# TG 18:0_32:0

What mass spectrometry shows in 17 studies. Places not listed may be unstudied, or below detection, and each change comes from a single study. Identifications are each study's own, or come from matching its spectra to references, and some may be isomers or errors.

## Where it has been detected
blood plasma (Homo sapiens) | 4 studies
liver (Mus musculus) | 2 studies
blood serum (Bos taurus) | 1 study
blood serum (Homo sapiens) | 1 study
adipose stem cells (Homo sapiens) | 1 study
umbilical cord blood plasma (Homo sapiens) | 1 study
MCF-7 cells (Homo sapiens) | 1 study
T-47D cells (Homo sapiens) | 1 study
feces (Homo sapiens) | 1 study
A549 cells (Homo sapiens) | 1 study
T3M4 cells (Homo sapiens) | 1 study
bone marrow-derived macrophages (Mus musculus) | 1 study
liver tumor (Mus musculus) | 1 study
blood plasma (Mus musculus) | 1 study

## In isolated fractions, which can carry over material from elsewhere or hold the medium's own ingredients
SH-SY5Y cells, endolysosomes (Homo sapiens) | 1 study

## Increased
NRF2 Neh4,5 mutant vs luciferase construct, both with doxycycline, in human A549 lung cancer cells with doxycycline-inducible NRF2 shRNA and rescue construct: 1.6-fold (n=4)
long-chain triglyceride ketogenic diet vs control diet, in plasma of mice bearing A375 human melanoma xenografts: 10-fold (n=11)
LCT-MCT ketogenic diet vs control diet, in plasma of mice bearing A375 human melanoma xenografts: 9-fold (n=10)
long-chain triglyceride ketogenic diet vs control diet, in plasma of mice bearing WM3000 human melanoma xenografts: 28-fold (n=12)
LCT-MCT ketogenic diet vs control diet, in plasma of mice bearing WM3000 human melanoma xenografts: 22-fold (n=12); this study has 3 more such comparisons
acetylated LDL preload vs untreated, in bone marrow-derived macrophages from male C57BL/6J mice: 9-fold (n=4)
TLR2 ligand (48 h) vs untreated, in bone marrow-derived macrophages from male C57BL/6J mice: 2.5-fold (n=4)
TLR3 ligand (48 h) vs untreated, in bone marrow-derived macrophages from male C57BL/6J mice: 17-fold (n=4)
TLR4 ligand (48 h) vs untreated, in bone marrow-derived macrophages from male C57BL/6J mice: 37-fold (n=4); this study has 4 more such comparisons
TLR2 ligand (24 h) vs untreated, in bone marrow-derived macrophages differentiated in culture from C57BL/6J mice: 1.8-fold (n=4)
TLR4 ligand (24 h) vs untreated, in bone marrow-derived macrophages differentiated in culture from C57BL/6J mice: 2.6-fold (n=4)
TLR7 ligand (24 h) vs untreated, in bone marrow-derived macrophages differentiated in culture from C57BL/6J mice: 1.8-fold (n=4)
TLR9 ligand (24 h) vs untreated, in bone marrow-derived macrophages differentiated in culture from C57BL/6J mice: 1.9-fold (n=4); this study has 5 more such comparisons
TLR2 ligand (48 h) vs untreated, wild type, in bone marrow-derived macrophages from C57BL/6J mice: 3.6-fold (n=4)
TLR3 ligand (48 h) vs untreated, wild type, in bone marrow-derived macrophages from C57BL/6J mice: 8.3-fold (n=3)
TLR4 ligand (48 h) vs untreated, wild type, in bone marrow-derived macrophages from C57BL/6J mice: 18-fold (n=4)
TLR2 ligand (48 h) vs untreated, TRIF knockout, in bone marrow-derived macrophages from C57BL/6J mice: 3-fold (n=4); this study has 2 more such comparisons
TLR2 ligand (48 h) vs untreated, in bone marrow-derived macrophages from C57BL/6J mice: 3-fold (n=4)
TLR3 ligand (48 h) vs untreated, in bone marrow-derived macrophages from C57BL/6J mice: 15-fold (n=4)
TLR4 ligand (48 h) vs untreated, in bone marrow-derived macrophages from C57BL/6J mice: 20-fold (n=4)
TLR7 ligand (48 h) vs untreated, in bone marrow-derived macrophages from C57BL/6J mice: 13-fold (n=4); this study has 2 more such comparisons
interferon-beta vs untreated, in bone marrow-derived macrophages from C57BL/6J mice, wild-type: 2.5-fold (n=4)
TLR3 ligand vs untreated, in bone marrow-derived macrophages from C57BL/6J mice, wild-type: 6.3-fold (n=4)
TLR4 ligand vs untreated, in bone marrow-derived macrophages from C57BL/6J mice, wild-type: 10-fold (n=4)
TLR4 ligand plus interferon-gamma vs untreated, in bone marrow-derived macrophages from C57BL/6J mice, wild-type: 12-fold (n=4); this study has 3 more such comparisons
high fat diet vs control diet, both PBS injected, in liver of adult male C57BL/6N mice: 8.3-fold (n=4)
chronic 10% CCl4 vs olive oil control, in liver of adult male mice: 1.7-fold (n=6)
giredestrant (2 days) vs DMSO, in human MCF-7 breast cancer cells: 1.6-fold (n=4)
giredestrant (7 days) vs DMSO, in human MCF-7 breast cancer cells: 2.1-fold (n=4)
giredestrant (14 days) vs DMSO, in human MCF-7 breast cancer cells: 1.8-fold (n=4)
giredestrant (1 nM, 7 days) vs DMSO, in human MCF-7 breast cancer cells: 2.3-fold (n=4)
palbociclib (200 nM, 7 days) vs DMSO, in human MCF-7 breast cancer cells: 1.9-fold (n=4)
giredestrant plus palbociclib (7 days) vs DMSO, in human MCF-7 breast cancer cells: 4.5-fold (n=4)

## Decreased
doxycycline vs no doxycycline, luciferase construct, in human A549 lung cancer cells with doxycycline-inducible NRF2 shRNA and rescue construct: 2.2-fold (n=4)